Title: Rattus norvegicus Dok1 – Docking protein 1

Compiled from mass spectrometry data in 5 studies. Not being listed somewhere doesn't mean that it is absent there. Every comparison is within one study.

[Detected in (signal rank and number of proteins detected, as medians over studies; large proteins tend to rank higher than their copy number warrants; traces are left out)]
PC12 cells; rank 2600 of 3900 (1 study)
NR8383 cells; rank 3700 of 6000 (1 study)
bone marrow mesenchymal stromal cells; rank 4400 of 7300 (1 study)

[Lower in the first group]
3D spheroid culture vs 2D monolayer culture [primary cells from DMBA-induced mammary tumours of female Wistar rats, expanded in culture]: 1.6x (n=5)

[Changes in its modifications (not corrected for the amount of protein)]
S443 phosphorylation (Q4QQV2): aripiprazole vs untreated [differentiated rat L6 myotubes]: quantified only in aripiprazole (n=4)